Dmel\CG15653 (FI16623p1) in Drosophila melanogaster [Q9W2M9]

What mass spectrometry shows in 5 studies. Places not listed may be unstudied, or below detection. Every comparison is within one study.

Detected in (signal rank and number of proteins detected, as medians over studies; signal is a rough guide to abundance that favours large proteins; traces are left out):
flight muscle — #1500 of 2200 (1 study)
head — #2600 of 5100 (2 studies, 2500 to 2600)
testis — #3200 of 5700 (1 study)

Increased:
fat body of third instar Drosophila melanogaster larvae | POLγ exonuclease-deficient mtDNA mutator vs tamas wild-type control | 2.6× (n=4)
whole third instar Drosophila melanogaster larvae | POLγ exonuclease-deficient mtDNA mutator vs tamas wild-type control | 2× (n=4)